**Saccharomyces cerevisiae FTH1 Iron transporter FTH1 [P38310]**

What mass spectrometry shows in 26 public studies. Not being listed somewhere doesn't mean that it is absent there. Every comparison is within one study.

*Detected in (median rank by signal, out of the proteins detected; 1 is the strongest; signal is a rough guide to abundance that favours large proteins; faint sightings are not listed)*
- meiotic cells  rank 1600 of 2600 (1 study)
- cultured cells  rank 2000 of 3900 (13 studies, middle half 1700 to 2700)

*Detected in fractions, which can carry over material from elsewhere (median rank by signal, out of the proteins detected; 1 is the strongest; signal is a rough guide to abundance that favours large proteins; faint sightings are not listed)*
- cultured cells, vacuolar membrane  rank 250 of 2600 (1 study)
- cultured cells, vacuoles  rank 360 of 2000 (1 study)
- cultured cells, ER membranes, Elo3 immunoisolation  rank 440 of 2100 (1 study)
- cultured cells, ER membranes, Rtn1 immunoisolation  rank 500 of 2300 (1 study)

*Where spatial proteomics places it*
- vacuole  yeast cells

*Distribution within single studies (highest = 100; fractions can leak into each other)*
- fractions of cultured cells: 6,000 g pellet 100, 12,000 g pellet 70, 3,000 g pellet 62, 24,000 g pellet 45, down to 78,000 g pellet 8

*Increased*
- wild-type Saccharomyces cerevisiae cells grown in SCD medium | tunicamycin (4 h) vs untreated | 1.6x (n=4)
- wild-type Saccharomyces cerevisiae cells grown in SCD medium | rpn4 deletion vs wild type, both untreated | 1.9x (n=4)
- whole cells of Saccharomyces cerevisiae strain BY4741 | oleate vs glucose as carbon source | 1.5x (n=4)

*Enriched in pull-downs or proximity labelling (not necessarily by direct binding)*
- anti-GFP pull-downs from Saccharomyces cerevisiae cells grown in galactose medium | Hsp78-GFP pull-down vs control pull-down | quantified only in WT Hsp78-GFP (n=4)
- anti-ALFA pull-downs from Saccharomyces cerevisiae cells | ALFA-tagged Lcb1 lacking transmembrane helix 1 pull-down vs untagged control pull-down | 2.5x (n=3)

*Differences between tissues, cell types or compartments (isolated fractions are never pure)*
- Saccharomyces cerevisiae cells expressing Elo3 bait grown in SCD complete medium | Elo3-isolated ER membranes vs whole cell lysate | 15x higher (n=3)
- Saccharomyces cerevisiae cells expressing Rtn1 bait grown in SCD complete medium | Rtn1-isolated ER membranes vs whole cell lysate | 12x higher (n=3)

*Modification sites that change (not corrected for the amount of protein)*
- S116 phosphorylation (P38310): Saccharomyces cerevisiae cells grown in SD medium | 8 days of starvation vs exponential growth, both untreated | 3x lower (n=3)
- S449 phosphorylation (P38310): Saccharomyces cerevisiae BY4741 cells | starvation vs exponential growth | 2.9x lower (n=2)
- S453 phosphorylation (P38310): Saccharomyces cerevisiae cells grown in SD medium | PKA inhibitor vs untreated, in exponential growth | 3.6x higher (n=3)
- S453 phosphorylation (P38310): Saccharomyces cerevisiae BY4741 cells | starvation vs exponential growth | 6.9x higher (n=2)